== RAB19, member RAS oncogene family (RAB19), Sus scrofa ==

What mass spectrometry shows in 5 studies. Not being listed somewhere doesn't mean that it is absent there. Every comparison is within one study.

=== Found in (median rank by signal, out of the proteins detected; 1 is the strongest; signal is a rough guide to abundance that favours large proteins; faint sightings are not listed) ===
* jejunum [#1800 of 3500 (1 study)]
* stomach pylorus [#2000 of 3000 (1 study)]
* pancreas [#3900 of 6500 (2 studies, 3000 to 4700)]
* endometrium [#3400 of 5100 (1 study)]
* pancreatic ductal organoids [#5500 of 8300 (1 study)]